**LCB3 (Dihydrosphingosine 1-phosphate phosphatase LCB3) in Saccharomyces cerevisiae**

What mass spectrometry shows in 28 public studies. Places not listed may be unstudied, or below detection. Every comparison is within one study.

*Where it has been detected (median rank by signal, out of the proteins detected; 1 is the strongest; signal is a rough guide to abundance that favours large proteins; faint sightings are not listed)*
cultured cells — #2000 of 3800 (23 studies, middle half 1800 to 2400)

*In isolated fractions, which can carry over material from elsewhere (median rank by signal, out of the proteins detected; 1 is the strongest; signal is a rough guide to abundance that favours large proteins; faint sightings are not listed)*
cultured cells, ER membranes, Elo3 immunoisolation — #200 of 2100 (1 study)
cultured cells, ER membranes, Rtn1 immunoisolation — #460 of 1600 (1 study)
cultured cells, 6,000 g pellet — #870 of 4000 (1 study)
cultured cells, mitochondria — #1000 of 4100 (1 study)
cultured cells, 1,000 g pellet — #1100 of 3900 (1 study)
cultured cells, 3,000 g pellet — #1100 of 3900 (1 study)

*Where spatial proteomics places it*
endoplasmic reticulum — yeast cells

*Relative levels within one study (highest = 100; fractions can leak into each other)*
fractions of cultured cells: ER membranes, Rtn1 immunoisolation 100, carbonate-washed membranes 17, crude membranes 8, whole 4
fractions of cultured cells: 6,000 g pellet 100, 3,000 g pellet 86, 1,000 g pellet 71, 12,000 g pellet 41, down to 24,000 g pellet 16

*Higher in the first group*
nitrogen limitation (C/N 30) vs carbon limitation — Saccharomyces cerevisiae chemostat cultures at dilution rate 0.2 per hour — 2.8x (n=2)
nitrogen limitation (C/N 50) vs carbon limitation — Saccharomyces cerevisiae chemostat cultures at dilution rate 0.2 per hour — 4.2x (n=2)
nitrogen limitation (C/N 115) vs carbon limitation — Saccharomyces cerevisiae chemostat cultures at dilution rate 0.2 per hour — 4.3x (n=2)

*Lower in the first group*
desiccated and rehydrated soluble fraction vs total lysate — clarified lysate of Saccharomyces cerevisiae BY4742 cells from log-phase culture — 2.6x (n=3)

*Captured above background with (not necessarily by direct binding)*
V5-Pdr3 pull-down vs untagged control, both under import stress — anti-V5 pull-downs of V5-Pdr3 from W303 yeast cells vs anti-V5 pull-downs from W303 yeast cells (no V5 tag control) — quantified only in import stress (n=2)

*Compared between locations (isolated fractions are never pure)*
Elo3-isolated ER membranes vs whole cell lysate — Saccharomyces cerevisiae cells expressing Elo3 bait grown in SCD complete medium — 28x higher (n=3)
Rtn1-isolated ER membranes vs whole cell lysate — Saccharomyces cerevisiae cells expressing Rtn1 bait grown in SCD complete medium — 26x higher (n=3)

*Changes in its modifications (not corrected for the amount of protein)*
S18 phosphorylation (P47013): nitrogen starvation vs exponential growth, wild type — Saccharomyces cerevisiae wild-type cells grown in synthetic dextrose complete medium — 1.7x higher (n=6)
T16 phosphorylation (P47013): rapamycin for 1 h vs untreated, in npr1 deletion cells — Saccharomyces cerevisiae cells grown in synthetic dextrose complete medium — 1.6x lower (n=3)